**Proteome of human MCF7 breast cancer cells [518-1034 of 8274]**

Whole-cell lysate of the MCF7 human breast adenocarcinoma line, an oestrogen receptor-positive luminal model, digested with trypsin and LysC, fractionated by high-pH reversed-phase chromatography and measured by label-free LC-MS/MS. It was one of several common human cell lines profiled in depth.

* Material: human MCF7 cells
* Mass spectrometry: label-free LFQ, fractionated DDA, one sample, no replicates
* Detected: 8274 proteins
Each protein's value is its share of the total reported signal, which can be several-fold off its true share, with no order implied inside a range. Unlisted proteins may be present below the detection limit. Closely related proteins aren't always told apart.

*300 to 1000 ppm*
* ABCF1, ATP-binding cassette sub-family F member 1
* ABCF2, ATP-binding cassette sub-family F member 2
* ACIN1, Apoptotic chromatin condensation inducer 1
* ANXA4, Annexin A4
* ANXA7, Annexin A7
* APRT, Adenine phosphoribosyltransferase
* ARCN1, Coatomer subunit delta
* ARHGAP1, Rho GTPase-activating protein 1
* ATP5PD, ATP synthase peripheral stalk subunit d, mitochondrial
* ATXN2L, Ataxin-2-like protein
* BOLA2, BolA-like protein 2
* C1QBP, Complement component 1 Q subcomponent-binding protein, mitochondrial
* CBS, Cystathionine beta-synthase
* CBX3, Chromobox protein homolog 3
* CCAR2, Cell cycle and apoptosis regulator protein 2
* CCDC47, PAT complex subunit CCDC47
* CDC42, Cell division control protein 42 homolog
* COX4I1, Cytochrome c oxidase subunit 4 isoform 1, mitochondrial
* COX5A, Cytochrome c oxidase subunit 5A, mitochondrial
* CSRP1, Cysteine and glycine-rich protein 1
* CTNND1, Catenin delta-1
* DCTPP1, dCTP pyrophosphatase 1
* DDOST, Dolichyl-diphosphooligosaccharide--protein glycosyltransferase 48 kDa subunit
* DEK, Protein DEK
* DNM2, Dynamin-2
* DPP3, Dipeptidyl peptidase 3
* DYNLL1, Dynein light chain 1, cytoplasmic
* EIF3E, Eukaryotic translation initiation factor 3 subunit E
* EIF3G, Eukaryotic translation initiation factor 3 subunit G
* EIF4A3, Eukaryotic initiation factor 4A-III
* ELAVL1, ELAV-like protein 1
* ELOB, Elongin-B
* ELOC, Elongin-C
* ESD, S-formylglutathione hydrolase
* ETF1, Eukaryotic peptide chain release factor subunit 1
* FAM120A, Constitutive coactivator of PPAR-gamma-like protein 1
* FARSA, Phenylalanine--tRNA ligase alpha subunit
* FDPS, Farnesyl pyrophosphate synthase
* FUS, RNA-binding protein FUS
* GET3, ATPase GET3
* GLO1, Lactoylglutathione lyase
* GOLGB1, Golgin subfamily B member 1
* GOT1, Aspartate aminotransferase, cytoplasmic
* GSTO1, Glutathione S-transferase omega-1
* GTPBP4, GTP-binding protein 4
* H2AC21, Histone H2A type 2-B
* H3-7, Histone H3-7
* HARS1, Histidine--tRNA ligase, cytoplasmic
* HINT1, Adenosine 5'-monophosphoramidase HINT1
* HM13, Signal peptide peptidase
* HMGB2, High mobility group protein B2
* HNRNPA0, Heterogeneous nuclear ribonucleoprotein A0
* HSPA6/HSPA7, Heat shock 70 kDa protein 6
* IDH1, Isocitrate dehydrogenase [NADP] cytoplasmic
* JPT1, Jupiter microtubule associated homolog 1
* KHDRBS1, KH domain-containing, RNA-binding, signal transduction-associated protein 1
* KRAS, GTPase KRas
* LAP3, Cytosol aminopeptidase
* LARP1, La-related protein 1
* LARS1, Leucine--tRNA ligase, cytoplasmic
* LMNB2, Lamin-B2
* LTA4H, Leukotriene A-4 hydrolase
* MAPRE1, Microtubule-associated protein RP/EB family member 1
* MARS1, Methionine--tRNA ligase, cytoplasmic
* MCCC2, Methylcrotonoyl-CoA carboxylase beta chain, mitochondrial
* MTHFD1L, Monofunctional C1-tetrahydrofolate synthase, mitochondrial
* MYBBP1A, Myb-binding protein 1A
* MYH10, Myosin-10
* MYL6, Myosin light polypeptide 6
* MYO1C, Unconventional myosin-Ic
* NAA15, N-alpha-acetyltransferase 15, NatA auxiliary subunit
* NAT10, RNA cytidine acetyltransferase
* NIBAN2, Protein Niban 2
* NOMO1, BOS complex subunit NOMO1
* NOP2, 28S rRNA (cytosine(4447)-C(5))-methyltransferase
* NOP58, Nucleolar protein 58
* NSF, Vesicle-fusing ATPase
* NSUN2, RNA cytosine C(5)-methyltransferase NSUN2
* NUP210, Nuclear pore membrane glycoprotein 210
* OPA1, Dynamin-like GTPase OPA1, mitochondrial
* PDAP1, 28 kDa heat- and acid-stable phosphoprotein
* PDXDC1, Pyridoxal-dependent decarboxylase domain-containing protein 1
* PLIN3, Perilipin-3
* PLOD3, Multifunctional procollagen lysine hydroxylase and glycosyltransferase LH3
* POR, NADPH--cytochrome P450 reductase
* PPP2CA, Serine/threonine-protein phosphatase 2A catalytic subunit alpha isoform
* PPP6R2, Serine/threonine-protein phosphatase 6 regulatory subunit 2
* PRDX3, Thioredoxin-dependent peroxide reductase, mitochondrial
* PSMA4, Proteasome subunit alpha type-4
* PSMC5, 26S proteasome regulatory subunit 8
* PSMD3, 26S proteasome non-ATPase regulatory subunit 3
* PSMD5, 26S proteasome non-ATPase regulatory subunit 5
* PSMD7, 26S proteasome non-ATPase regulatory subunit 7
* PSME2, Proteasome activator complex subunit 2
* PYCR1, Pyrroline-5-carboxylate reductase 1, mitochondrial
* Q59EC0, Double-stranded RNA-specific adenosine deaminase
* Q9NXW1, Translationally-controlled tumor protein
* QARS1, Glutamine--tRNA ligase
* RAB14, Ras-related protein Rab-14
* RBM25, RNA-binding protein 25
* RBM4, RNA-binding protein 4
* RBM8A, RNA-binding protein 8A
* RCC1, Regulator of chromosome condensation
* RCC2, Protein RCC2
* RHOA, Transforming protein RhoA
* RPL13A, Large ribosomal subunit protein uL13
* RPL22, Large ribosomal subunit protein eL22
* RPL28, Large ribosomal subunit protein eL28
* RPL30, Large ribosomal subunit protein eL30
* RPL32, Large ribosomal subunit protein eL32
* RPL35A, Large ribosomal subunit protein eL33
* RPL36, Large ribosomal subunit protein eL36
* RPN2, Dolichyl-diphosphooligosaccharide--protein glycosyltransferase subunit 2
* RPS23, Small ribosomal subunit protein uS12
* RPS26, Small ribosomal subunit protein eS26
* RPS27, Small ribosomal subunit protein eS27
* RPS7, Small ribosomal subunit protein eS7
* RTN4, Reticulon-4
* S100A13, Protein S100-A13
* SAFB, Scaffold attachment factor B1
* SARS1, Serine--tRNA ligase, cytoplasmic
* SEPTIN2, Septin-2
* SEPTIN7, Septin-7
* SLC25A1, Tricarboxylate transport protein, mitochondrial
* SLC25A13, Electrogenic aspartate/glutamate antiporter SLC25A13, mitochondrial
* SLC25A3, Solute carrier family 25 member 3
* SMC1A, Structural maintenance of chromosomes protein 1A
* SMC3, Structural maintenance of chromosomes protein 3
* SMC4, Structural maintenance of chromosomes protein 4
* SNRPB/SNRPN, Small nuclear ribonucleoprotein-associated proteins B and B'
* SNRPD3, Small nuclear ribonucleoprotein Sm D3
* SRI, Sorcin
* SRRT, Serrate RNA effector molecule homolog
* SRSF6, Serine/arginine-rich splicing factor 6
* SRSF9, Serine/arginine-rich splicing factor 9
* STARD10, START domain-containing protein 10
* STMN1, Stathmin
* STUB1, E3 ubiquitin-protein ligase CHIP
* SUB1, Activated RNA polymerase II transcriptional coactivator p15
* TCOF1, Treacle protein
* THRAP3, Thyroid hormone receptor-associated protein 3
* TMED10, Transmembrane emp24 domain-containing protein 10
* TMSB10, Thymosin beta-10
* TMX1, Thioredoxin-related transmembrane protein 1
* TOP2A, DNA topoisomerase 2-alpha
* TPD52L2, Tumor protein D54
* TPM1
* TRIM25, E3 ubiquitin/ISG15 ligase TRIM25
* TRIM33, E3 ubiquitin-protein ligase TRIM33
* TRMT10C, tRNA methyltransferase 10 homolog C
* TUBB3, Tubulin beta-3 chain
* U2AF2, Splicing factor U2AF 65 kDa subunit
* UBE2I, SUMO-conjugating enzyme UBC9
* UBR4, E3 ubiquitin-protein ligase UBR4
* UGGT1, UDP-glucose:glycoprotein glucosyltransferase 1
* USP14, Ubiquitin carboxyl-terminal hydrolase 14
* VAPA, Vesicle-associated membrane protein-associated protein A
* VPS35, Vacuolar protein sorting-associated protein 35
* XPO5, Exportin-5
* XRN2, 5'-3' exoribonuclease 2

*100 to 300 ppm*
* A0A096LPI6
* A0A140VKE1, UTP--glucose-1-phosphate uridylyltransferase
* A0A1W2PNV4, Actin-related protein 2/3 complex subunit 1A
* A0A384MDZ8, Alpha-aminoadipic semialdehyde dehydrogenase
* ABAT, 4-aminobutyrate aminotransferase, mitochondrial
* ACAA2, 3-ketoacyl-CoA thiolase, mitochondrial
* ACADVL, Very long-chain specific acyl-CoA dehydrogenase, mitochondrial
* ACAT1, Acetyl-CoA acetyltransferase, mitochondrial
* ACAT2, Acetyl-CoA acetyltransferase, cytosolic
* ACTR2, Actin-related protein 2
* ADH5, Alcohol dehydrogenase class-3
* ADI1, Acireductone dioxygenase
* ADK, Adenosine kinase
* AGR2, Anterior gradient protein 2 homolog
* AIMP1, Aminoacyl tRNA synthase complex-interacting multifunctional protein 1
* AIMP2, Aminoacyl tRNA synthase complex-interacting multifunctional protein 2
* AIP, peptidylprolyl isomerase
* AK2, Adenylate kinase 2, mitochondrial
* ANXA11, Annexin
* AP1G1, AP-1 complex subunit gamma-1
* AP2A1, AP-2 complex subunit alpha-1
* API5, Apoptosis inhibitor 5
* APMAP, Adipocyte plasma membrane-associated protein
* ARF4, ADP-ribosylation factor 4
* ARF5, ADP-ribosylation factor 5
* ARMT1, Damage-control phosphatase ARMT1
* ASMTL, Probable bifunctional dTTP/UTP pyrophosphatase/methyltransferase protein
* ASPH, Aspartyl/asparaginyl beta-hydroxylase
* ATL3, Atlastin-3
* ATP1B3, Sodium/potassium-transporting ATPase subunit beta-3
* ATP5F1C, ATP synthase F(1) complex subunit gamma, mitochondrial
* ATP5PB, ATP synthase peripheral stalk subunit b, mitochondrial
* ATP5PO, ATP synthase peripheral stalk subunit OSCP, mitochondrial
* ATP6V1A, V-type proton ATPase catalytic subunit A
* B4DLN1, Mitochondrial dicarboxylate carrier
* B4DPV7, Cysteine--tRNA ligase, cytoplasmic
* BAG6, Large proline-rich protein BAG6
* BAZ1A, Bromodomain adjacent to zinc finger domain protein 1A
* BAZ1B, Tyrosine-protein kinase BAZ1B
* BCLAF1, Bcl-2-associated transcription factor 1
* BOP1, Ribosome biogenesis protein BOP1
* BRIX1, Ribosome biogenesis protein BRX1 homolog
* BSG, Basigin
* BTF3, Transcription factor BTF3
* BUB3, Mitotic checkpoint protein BUB3
* BZW1, eIF5-mimic protein 2
* BZW2, eIF5-mimic protein 1
* CAPG, Macrophage-capping protein
* CAPRIN1, Caprin-1
* CAPZA2, F-actin-capping protein subunit alpha-2
* CAST, Calpastatin
* CAT, Catalase
* CBX5, Chromobox protein homolog 5
* CCDC6, Coiled-coil domain-containing protein 6
* CD9, CD9 antigen
* CDC5L, Cell division cycle 5-like protein
* CDH1, Cadherin-1
* CDK1, Cyclin-dependent kinase 1
* CHCHD3, MICOS complex subunit MIC19
* CIP29, CIP29 protein
* CKAP5, Cytoskeleton-associated protein 5
* CKMT1A, Creatine kinase U-type, mitochondrial
* CLIC4, Chloride intracellular channel protein 4
* CLINT1, Clathrin interactor 1 isoform 2
* CLUH, Clustered mitochondria protein homolog
* CNBP, CCHC-type zinc finger nucleic acid binding protein
* CNDP2, Cytosolic non-specific dipeptidase
* COPE, Coatomer subunit epsilon
* CORO1A, Coronin-1A
* COX5B, Cytochrome c oxidase subunit 5B, mitochondrial
* COX6C, Cytochrome c oxidase subunit 6C
* CPNE3, Copine-3
* CPT1A, Carnitine O-palmitoyltransferase 1, liver isoform
* CSNK2A1/CSNK2A3, Casein kinase II subunit alpha
* CSTF1, Cleavage stimulation factor subunit 1
* CTNNB1, Catenin beta-1
* CTPS1, CTP synthase 1
* CUL1, Cullin-1
* CYB5B, Cytochrome b5 type B
* CYC1, Cytochrome c1, heme protein, mitochondrial
* CYFIP1, Cytoplasmic FMR1-interacting protein 1
* DCTN1, Dynactin subunit 1
* DCTN2, Dynactin subunit 2
* DDT/DDTL, D-dopachrome decarboxylase
* DDX18, ATP-dependent RNA helicase DDX18
* DDX19A, ATP-dependent RNA helicase DDX19A
* DDX24, ATP-dependent RNA helicase DDX24
* DDX46, Probable ATP-dependent RNA helicase DDX46
* DECR1, 2,4-dienoyl-CoA reductase [(3E)-enoyl-CoA-producing], mitochondrial
* DHCR7, 7-dehydrocholesterol reductase
* DKC1, H/ACA ribonucleoprotein complex subunit DKC1
* DNAJA2, DnaJ homolog subfamily A member 2
* DNAJB1, DnaJ homolog subfamily B member 1
* DNAJB11, DnaJ homolog subfamily B member 11
* DNMT1, DNA (cytosine-5)-methyltransferase 1
* DNPEP, Aspartyl aminopeptidase
* DPYSL2, Dihydropyrimidinase-related protein 2
* DTYMK, Thymidylate kinase
* EBNA1BP2, Probable rRNA-processing protein EBP2
* ECH1, Delta(3,5)-Delta(2,4)-dienoyl-CoA isomerase, mitochondrial
* ECPAS, Proteasome adapter and scaffold protein ECM29
* EDC4, Enhancer of mRNA-decapping protein 4
* EHD1, EH domain-containing protein 1
* EIF2A, Eukaryotic translation initiation factor 2A
* EIF3D, Eukaryotic translation initiation factor 3 subunit D
* EIF3F, Eukaryotic translation initiation factor 3 subunit F
* EIF3H, Eukaryotic translation initiation factor 3 subunit H
* EIF3J, Eukaryotic translation initiation factor 3 subunit J
* EIF4E, Eukaryotic translation initiation factor 4E
* EIF4G2, Eukaryotic translation initiation factor 4 gamma 2
* EIF6, Eukaryotic translation initiation factor 6
* EMD, Emerin
* ENSA, Alpha-endosulfine
* ERO1A, ERO1-like protein alpha
* ESYT2, Extended synaptotagmin-2
* FAF2, FAS-associated factor 2
* FAU, Ubiquitin-like FUBI-ribosomal protein eS30 fusion protein
* FH, Fumarate hydratase, mitochondrial
* FKBP10, Peptidyl-prolyl cis-trans isomerase FKBP10
* FKBP1A, Peptidyl-prolyl cis-trans isomerase FKBP1A
* FTSJ3, pre-rRNA 2'-O-ribose RNA methyltransferase FTSJ3
* FUBP3, Far upstream element-binding protein 3
* FXR1, RNA-binding protein FXR1
* G3BP2, Ras GTPase-activating protein-binding protein 2
* GALK1, Galactokinase
* GAPVD1, GTPase-activating protein and VPS9 domain-containing protein 1
* GFM1, Elongation factor G, mitochondrial
* GLG1, Golgi apparatus protein 1
* GLOD4
* GLRX3, Glutaredoxin-3
* GNAI2, Guanine nucleotide-binding protein G(i) subunit alpha-2
* GNAS, Guanine nucleotide-binding protein G(s) subunit alpha isoforms short
* GPD2, Glycerol-3-phosphate dehydrogenase, mitochondrial
* GPRC5A, Retinoic acid-induced protein 3
* GRB2, Growth factor receptor-bound protein 2
* GRSF1, G-rich sequence factor 1
* GSR, Glutathione reductase, mitochondrial
* GSS, Glutathione synthetase
* H0YC42, Tumor protein D52
* H1-0, Histone H1.0
* H1-10, Histone H1.10
* HCFC1, Host cell factor 1
* HDAC1, Histone deacetylase 1
* HEATR1, HEAT repeat-containing protein 1
* HEXB, Beta-hexosaminidase subunit beta
* HMGA1, High mobility group protein HMG-I/HMG-Y
* HMGB3, High mobility group protein B3
* HMGN3, High mobility group nucleosome-binding domain-containing protein 3
* HMOX2, Heme oxygenase 2
* HP1BP3, Heterochromatin protein 1-binding protein 3
* HSPA4L, Heat shock 70 kDa protein 4L
* HTATSF1, 17S U2 SnRNP complex component HTATSF1
* IARS2, Isoleucine--tRNA ligase, mitochondrial
* IDH3A, Isocitrate dehydrogenase [NAD] subunit alpha, mitochondrial
* ILVBL, 2-hydroxyacyl-CoA lyase 2
* INF2, Inverted formin-2
* IPO7, Importin-7
* ISG15, Ubiquitin-like protein ISG15
* ISOC1, Isochorismatase domain-containing protein 1
* ISYNA1, Inositol-3-phosphate synthase 1
* ITGB1, Integrin beta-1
* JPT2, Jupiter microtubule associated homolog 2
* JUP, Junction plakoglobin
* KLC1, Kinesin light chain 1
* KPNA1, Importin subunit alpha-5
* KPNA2, Importin subunit alpha-1
* KRT1, Keratin, type II cytoskeletal 1
* KRT17, Keratin, type I cytoskeletal 17
* KRT80, Keratin, type II cytoskeletal 80
* KYNU, Kynureninase
* LAD1, Ladinin-1
* LASP1, LIM and SH3 domain protein 1
* LETM1, Mitochondrial proton/calcium exchanger protein
* LMAN1, Protein ERGIC-53
* LONP1, Lon protease homolog, mitochondrial
* LRBA, Lipopolysaccharide-responsive and beige-like anchor protein
* LRRFIP1, Leucine rich repeat (In FLII) interacting protein 1, isoform CRA_c
* MACF1, Microtubule actin crosslinking factor 1
* MAP7, Ensconsin
* MAPK1, Mitogen-activated protein kinase 1
* ME1, NADP-dependent malic enzyme
* MISP, Mitotic interactor and substrate of PLK1
* MLEC, Malectin
* MLPH
* MOGS, Mannosyl-oligosaccharide glucosidase
* MOV10, Helicase MOV-10
* MSH6, DNA mismatch repair protein Msh6
* MT-CO2, Cytochrome c oxidase subunit 2
* MTA2, Metastasis-associated protein MTA2
* MTCH2, Mitochondrial carrier homolog 2
* MTDH, Protein LYRIC
* MTREX, Exosome RNA helicase MTR4
* MYG1, MYG1 exonuclease
* MYL12B/MYL12A, Myosin regulatory light chain 12B
* MYL6B, Myosin light chain 6B
* MYO6, Unconventional myosin-VI
* NAA10, N-alpha-acetyltransferase 10
* NANS, N-acetylneuraminate-9-phosphate synthase
* NCBP1, Nuclear cap-binding protein subunit 1
* NDUFS1, NADH-ubiquinone oxidoreductase 75 kDa subunit, mitochondrial
* NDUFS2, NADH dehydrogenase [ubiquinone] iron-sulfur protein 2, mitochondrial
* NIPSNAP1, Protein NipSnap homolog 1
* NME1, Nucleoside diphosphate kinase A
* NOLC1, Nucleolar and coiled-body phosphoprotein 1
* NQO1, NAD(P)H dehydrogenase [quinone] 1
* NSFL1C, NSFL1 cofactor p47
* NUCB2, Nucleobindin-2
* NUCKS1, Nuclear ubiquitous casein and cyclin-dependent kinase substrate 1
* NUDCD1, NudC domain-containing protein 1
* NUDT21, Cleavage and polyadenylation specificity factor subunit 5
* NUDT5, ADP-sugar pyrophosphatase
* NUP155, Nuclear pore complex protein Nup155
* NUP205, Nuclear pore complex protein Nup205
* NUP93, Nuclear pore complex protein Nup93
* NUP98, Nuclear pore complex protein Nup98-Nup96
* NUTF2, Nuclear transport factor 2
* OAT, Ornithine aminotransferase, mitochondrial
* OGDH, 2-oxoglutarate dehydrogenase complex component E1
* P4HA1, Prolyl 4-hydroxylase subunit alpha-1
* PABPC4, Polyadenylate-binding protein
* PABPN1, Polyadenylate-binding protein 2
* PACSIN2, Protein kinase C and casein kinase substrate in neurons protein 2
* PC, Pyruvate carboxylase, mitochondrial
* PCYT1A, Choline-phosphate cytidylyltransferase A
* PDCD11, Protein RRP5 homolog
* PDHA1, Pyruvate dehydrogenase E1 component subunit alpha, somatic form, mitochondrial
* PFAS, Phosphoribosylformylglycinamidine synthase
* PFKL, ATP-dependent 6-phosphofructokinase, liver type
* PFKM, ATP-dependent 6-phosphofructokinase, muscle type
* PGAM5, Serine/threonine-protein phosphatase PGAM5, mitochondrial
* PITPNB, Phosphatidylinositol transfer protein beta isoform
* PITRM1, Presequence protease, mitochondrial
* PLCG1, Phosphoinositide phospholipase C
* PMPCA, Mitochondrial-processing peptidase subunit alpha
* PMPCB, Mitochondrial-processing peptidase subunit beta
* PNN, Pinin
* PNP, Purine nucleoside phosphorylase
* PPA2, Inorganic pyrophosphatase 2, mitochondrial
* PPID, Peptidyl-prolyl cis-trans isomerase D
* PPM1G, Protein phosphatase 1G
* PPP3CA, Protein phosphatase 3 catalytic subunit alpha
* PPP6R3, Serine/threonine-protein phosphatase 6 regulatory subunit 3
* PRMT1, Protein arginine N-methyltransferase 1
* PRMT5, Protein arginine N-methyltransferase 5
* PRPF4, U4/U6 small nuclear ribonucleoprotein Prp4
* PRPF6, Pre-mRNA-processing factor 6
* PRPS2, Ribose-phosphate pyrophosphokinase 2
* PRRC2C, Protein PRRC2C
* PSAT1, Phosphoserine aminotransferase
* PSMB2, Proteasome subunit beta type-2
* PSMB7, Proteasome subunit beta type-7
* PSMD12, 26S proteasome non-ATPase regulatory subunit 12
* PSMD4, 26S proteasome non-ATPase regulatory subunit 4
* PSPC1, Paraspeckle component 1
* PTMS, Parathymosin
* PTPA, Serine/threonine-protein phosphatase 2A activator
* PYCARD, Apoptosis-associated speck-like protein containing a CARD
* RAB6A, Ras-related protein Rab-6A
* RAC1, Ras-related C3 botulinum toxin substrate 1
* RAP1B/RAP1BL, Ras-related protein Rap-1b
* RBBP4, Histone-binding protein RBBP4
* RBM12, RNA-binding protein 12
* RBM3, RNA-binding protein 3
* RBM39, RNA-binding protein 39
* REEP5, Receptor expression-enhancing protein 5
* RELA, Transcription factor p65
* RNPEP, Aminopeptidase B
* RPL21, Large ribosomal subunit protein eL21
* RPL29, Large ribosomal subunit protein eL29
* RPL35, Large ribosomal subunit protein uL29
* RPS10-NUDT3, Small ribosomal subunit protein eS10
* RRM1, Ribonucleoside-diphosphate reductase large subunit
* RRP12, RRP12-like protein
* RRS1, Ribosome biogenesis regulatory protein homolog
* RTRAF, RNA transcription, translation and transport factor protein
* S100A10, Protein S100-A10
* SAE1, SUMO-activating enzyme subunit 1
* SART1, U4/U6.U5 tri-snRNP-associated protein 1
* SART3, Spliceosome associated factor 3, U4/U6 recycling protein
* SCD, Stearoyl-CoA desaturase
* SCP2, Sterol carrier protein 2
* SCRIB, Protein scribble homolog
* SCRN1, Secernin-1
* SEC13, Protein SEC13 homolog
* SEC16A, Protein transport protein sec16
* SEC61A1, Protein transport protein Sec61 subunit alpha isoform 1
* SEPTIN11, Septin-11
* SERPINB6, Serpin B6
* SF3A3, Splicing factor 3A subunit 3
* SF3B5, Splicing factor 3B subunit 5
* SH3BGRL3, SH3 domain-binding glutamic acid-rich-like protein 3
* SKP1, S-phase kinase-associated protein 1
* SLC25A6, ADP/ATP translocase 3
* SLC35F3, Solute carrier family 35 member F3
* SLIRP, SRA stem-loop-interacting RNA-binding protein, mitochondrial
* SMARCC2, SWI/SNF complex subunit SMARCC2
* SMC2, Structural maintenance of chromosomes protein 2
* SMS, Spermine synthase
* SNRPA, U1 small nuclear ribonucleoprotein A
* SNRPA1, U2 small nuclear ribonucleoprotein A'
* SNRPB2, U2 small nuclear ribonucleoprotein B''
* SNRPG/SNRPGP15, Small nuclear ribonucleoprotein G
* SNU13, NHP2-like protein 1
* SNX1, Sorting nexin-1
* SON, Protein SON
* SORD, Sorbitol dehydrogenase
* SPCS2, Signal peptidase complex subunit 2
* SRM, Spermidine synthase
* SRP54, Signal recognition particle subunit SRP54
* SRP9, Signal recognition particle 9 kDa protein
* SRPRB, Signal recognition particle receptor subunit beta
* SSBP1, Single-stranded DNA-binding protein, mitochondrial
* STAT1, Signal transducer and activator of transcription 1-alpha/beta
* STOML2, Stomatin-like protein 2, mitochondrial
* STT3A, Dolichyl-diphosphooligosaccharide--protein glycosyltransferase subunit STT3A
* SUCLG1, Succinate--CoA ligase [ADP/GDP-forming] subunit alpha, mitochondrial
* SUCLG2, Succinate--CoA ligase [GDP-forming] subunit beta, mitochondrial
* SUGT1, Protein SGT1 homolog
* SYNE2, Nesprin-2
* TAF15, TATA-binding protein-associated factor 2N
* TBCB, Tubulin-folding cofactor B
* TCERG1, Transcription elongation regulator 1
* TECR, Very-long-chain enoyl-CoA reductase
* TJP1, Tight junction protein 1
* TKFC, Triokinase/FMN cyclase
* TMED9, Transmembrane emp24 domain-containing protein 9
* TMEM109, Voltage-gated monoatomic cation channel TMEM109
* TMEM43, Transmembrane protein 43
* TNKS1BP1, 182 kDa tankyrase-1-binding protein
* TNPO1, Transportin-1
* TOMM34, Mitochondrial import receptor subunit TOM34
* TOMM70, Mitochondrial import receptor subunit TOM70
* TPT1, Translationally-controlled tumor protein
* TRA2B, Transformer-2 protein homolog beta
* TSN, Translin
* TST, Thiosulfate sulfurtransferase
* TTLL12, Tubulin--tyrosine ligase-like protein 12
* TXNDC17, Thioredoxin domain-containing protein 17
* TXNL1, Thioredoxin-like protein 1
* TXNRD1, Thioredoxin reductase 1, cytoplasmic
* UBA2, SUMO-activating enzyme subunit 2
* UBA6, Ubiquitin-like modifier-activating enzyme 6
* UBAP2L, Ubiquitin-associated protein 2-like
* UBE2K, Ubiquitin-conjugating enzyme E2 K
* UBE2M, NEDD8-conjugating enzyme Ubc12
* UMPS, Uridine 5'-monophosphate synthase
* UQCRB, Cytochrome b-c1 complex subunit 7
* UQCRFS1/UQCRFS1P1, Cytochrome b-c1 complex subunit Rieske, mitochondrial
* USO1, General vesicular transport factor p115
* USP10, Ubiquitin carboxyl-terminal hydrolase 10
* USP9X, Ubiquitin carboxyl-terminal hydrolase 9X
* WDR11, WD repeat-containing protein 11
* XPOT, Exportin-T
* YBX3, Y-box-binding protein 3
* YWHAH, 14-3-3 protein eta
* ZC3HAV1, Zinc finger CCCH-type containing, antiviral 1
* ZYX, Zyxin